Secreted proteins of Staphylococcus aureus USA300 LAC xdrA mutant versus wild type in exponential phase

XdrA is an XRE-family DNA-binding transcriptional regulator in Staphylococcus aureus that feeds into the network controlling virulence factor production. Wild-type USA300 LAC and an xdrA-deficient derivative were grown in tryptic soy broth for 5 hours to mid-exponential phase. Culture supernatant proteins were precipitated with trichloroacetic acid and compared by label-free LC-MS/MS.

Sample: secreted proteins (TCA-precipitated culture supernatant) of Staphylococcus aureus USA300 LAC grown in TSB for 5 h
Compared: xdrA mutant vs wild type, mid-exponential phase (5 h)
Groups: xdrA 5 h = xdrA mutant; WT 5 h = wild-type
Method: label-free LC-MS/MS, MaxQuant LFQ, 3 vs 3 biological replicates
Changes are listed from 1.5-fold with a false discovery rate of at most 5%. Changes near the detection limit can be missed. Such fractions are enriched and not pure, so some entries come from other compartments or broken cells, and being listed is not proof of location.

Of 438 proteins compared, 23 were higher and 41 lower in “xdrA 5 h” than in “WT 5 h”.

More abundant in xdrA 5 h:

| gene | accession | protein | factor | consistent replicates | q |
| --- | --- | --- | --- | --- | --- |
| SAUSA300_1863 | A0A0H2XI52 | YtxH domain-containing protein | 4.6-fold | 3/3 | 0.04 |
| rpsI | Q2FES2 | Small ribosomal subunit protein uS9 | 4.4-fold | 3/3 | 0.007 |
| SAUSA300_1960 | A0A0H2XGX3 | Putative phage-related DNA recombination protein | 3-fold | 3/3 | 0.01 |
| SAUSA300_0912 | A0A0H2XIJ1 | Enoyl-[acyl-carrier-protein] reductase | 3-fold | 3/3 | 0.003 |
| typA | A0A0H2XFL9 | GTP-binding protein | 3-fold | 3/3 | 0.003 |
| SAUSA300_0812 | A0A0H2XJ51 | Phage capsid protein | 2.8-fold | 3/3 | 0.003 |
| sufC | A0A0H2XG15 | FeS assembly ATPase SufC | 2.6-fold | 3/3 | 0.007 |
| clpX | Q2FG62 | ATP-dependent Clp protease ATP-binding subunit ClpX | 2.6-fold | 3/3 | 0.03 |
| ssaA | A0A0H2XEL7 | Secretory antigen SsaA | 2.5-fold | 3/3 | 0.003 |
| isdC | Q2FHV0 | Iron-regulated surface determinant protein C | 2.5-fold | 3/3 | 0.05 |
| sceD | Q2FF31 | Probable transglycosylase SceD | 2.4-fold | 3/3 | 0.005 |
| SAUSA300_2052 | A0A0H2XEI9 | Single-stranded DNA-binding protein | 2.3-fold | 3/3 | 0.02 |
| SAUSA300_2436 | A0A0H2XJV9 | Putative cell wall surface anchor family protein | 2.3-fold | 3/3 | 0.005 |
| SAUSA300_0995 | A0A0H2XJG3 | Dihydrolipoamide acetyltransferase component of pyruvate dehydrogenase complex | 2.1-fold | 3/3 | 0.02 |
| SAUSA300_0203 | A0A0H2XIF6 | Putative lipoprotein | 2.1-fold | 3/3 | 0.006 |
| fnbB | A0A0H2XKG3 | Fibronectin-binding protein B | 2.1-fold | 3/3 | 0.02 |
| clpB | A0A0H2XFR7 | Chaperone protein ClpB | 2-fold | 3/3 | 0.01 |
| hisS | Q2FG96 | Histidine--tRNA ligase | 2-fold | 3/3 | 0.02 |
| SAUSA300_1236 | A0A0H2XEI1 | CAP domain-containing protein | 2-fold | 3/3 | 0.007 |
| clfB | A0A0H2XHK2 | Clumping factor B | 1.9-fold | 3/3 | 0.02 |
| gatA | Q2FFJ5 | Glutamyl-tRNA(Gln) amidotransferase subunit A | 1.8-fold | 3/3 | 0.04 |
| SAUSA300_0146 | A0A0H2XIB8 | DNA-binding protein | 1.8-fold | 3/3 | 0.02 |
| ftsH | A0A0H2XGW5 | ATP-dependent zinc metalloprotease FtsH | 1.6-fold | 3/3 | 0.04 |

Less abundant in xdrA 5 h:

| gene | protein id | protein name | factor | consistent replicates | q |
| --- | --- | --- | --- | --- | --- |
| aldA2 | A0A0H2XFU7 | Aldehyde dehydrogenase | 14-fold | 2/2 | 0.003 |
| rpsS | Q2FEP3 | Small ribosomal subunit protein uS19 | 7.9-fold | 2/2 | 0.0008 |
| splB | Q2FFT0 | Serine protease SplB | 5-fold | 3/3 | 0.002 |
| SAUSA300_1058 | A0A0H2XEW5 | Alpha-hemolysin | 4.8-fold | 3/3 | 0.0008 |
| SAUSA300_0385 | A0A0H2XJ55 | YflT domain-containing protein | 3.9-fold | 2/2 | 0.008 |
| SAUSA300_2164 | A0A0H2XIL0 | MAP domain-containing protein | 3.9-fold | 3/3 | 0.007 |
| splE | Q2FFT3 | Serine protease SplE | 3.7-fold | 3/3 | 0.003 |
| splF | Q2FFT4 | Serine protease SplF | 3.6-fold | 3/3 | 0.002 |
| SAUSA300_1759 | A0A0H2XJY4 | DUF4888 domain-containing protein | 3.6-fold | 3/3 | 0.003 |
| hup | A0A0H2XF50 | DNA-binding protein HU | 3.5-fold | 3/3 | 0.04 |
| isaB | Q2FDM1 | Immunodominant staphylococcal antigen B | 3.3-fold | 3/3 | 0.01 |
| chp | Q2FFF7 | Chemotaxis inhibitory protein | 3.3-fold | 3/3 | 0.003 |
| splC | Q2FFT1 | Serine protease SplC | 3-fold | 3/3 | 0.003 |
| lukF-PV | A0A0H2XFK0 | Panton-Valentine leukocidin, LukF-PV | 3-fold | 3/3 | 0.01 |
| pflB | Q2FK44 | Formate acetyltransferase | 2.9-fold | 3/3 | 0.007 |
| SAUSA300_1656 | Q2FG28 | Putative universal stress protein SAUSA300_1656 | 2.8-fold | 3/3 | 0.007 |
| lukS-PV | A0A0H2XI46 | Panton-Valentine leukocidin, LukS-PV | 2.8-fold | 3/3 | 0.006 |
| cspA | Q2FH36 | Cold shock protein CspA | 2.7-fold | 2/2 | 0.02 |
| gpmA | Q2FE81 | 2,3-bisphosphoglycerate-dependent phosphoglycerate mutase | 2.7-fold | 3/3 | 0.003 |
| SAUSA300_0408 | A0A0H2XJZ9 | Putative surface protein | 2.7-fold | 3/3 | 0.003 |
| SAUSA300_0079 | A0A0H2XFS1 | Putative lipoprotein | 2.7-fold | 3/3 | 0.02 |
| SAUSA300_1492 | A0A0H2XGW7 | Putative lipoprotein | 2.4-fold | 2/2 | 0.01 |
| SAUSA300_1440 | A0A0H2XET3 | Uncharacterized protein | 2.4-fold | 3/3 | 0.007 |
| hlgA | A0A0H2XIG9 | Gamma-hemolysin component A | 2.4-fold | 3/3 | 0.008 |
| lukD | A0A0H2XFN4 | Leukotoxin LukD | 2.4-fold | 3/3 | 0.008 |
| glpQ | A0A0H2XHP4 | Glycerophosphoryl diester phosphodiesterase | 2.3-fold | 3/3 | 0.01 |
| splA | Q2FFS9 | Serine protease SplA | 2.2-fold | 3/3 | 0.006 |
| hlgB | A0A0H2XH48 | Gamma-hemolysin component B | 2.1-fold | 3/3 | 0.04 |
| SAUSA300_0618 | A0A0H2XI48 | ABC transporter, substrate-binding protein | 2-fold | 3/3 | 0.01 |
| SAUSA300_0173 | A0A0H2XJL5 | DUF4242 domain-containing protein | 2-fold | 3/3 | 0.02 |
| lip | A0A0H2XG41 | Triacylglycerol lipase | 1.9-fold | 3/3 | 0.02 |
| mecA | A0A0H2XHY4 | Penicillin-binding protein 2 | 1.9-fold | 3/3 | 0.04 |
| lukE | A0A0H2XJW6 | Leukotoxin LukE | 1.9-fold | 3/3 | 0.02 |
| adh | Q2FJ31 | Alcohol dehydrogenase | 1.8-fold | 3/3 | 0.02 |
| modA | A0A0H2XGY9 | Molybdenum ABC transporter, molybdenum-binding protein ModA | 1.7-fold | 3/3 | 0.04 |
| asnS | Q2FGY6 | Asparagine--tRNA ligase | 1.6-fold | 3/3 | 0.04 |
| sle1 | Q2FJH7 | N-acetylmuramoyl-L-alanine amidase sle1 | 1.6-fold | 3/3 | 0.04 |

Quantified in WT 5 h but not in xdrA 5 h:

| gene | accession | protein | replicates detected |
| --- | --- | --- | --- |
| ald1 | Q2FH00 | Alanine dehydrogenase 1 | 3/3 |
| splD | Q2FFT2 | Serine protease SplD | 3/3 |
| atpF | Q2FF20 | ATP synthase subunit b | 3/3 |
| SAUSA300_1797 | A0A0H2XKH0 | HTH cro/C1-type domain-containing protein | 3/3 |

Many pore-forming toxins are less abundant in the mutant's supernatant, including alpha-hemolysin, both Panton-Valentine leukocidin subunits, gamma-hemolysin components and LukED. The Spl serine proteases are also lower, and SplD was not detected in the mutant. Surface adhesins such as FnbB and ClfB, along with several cytoplasmic proteins, are higher; cytoplasmic proteins in a culture supernatant can also reflect differences in cell lysis.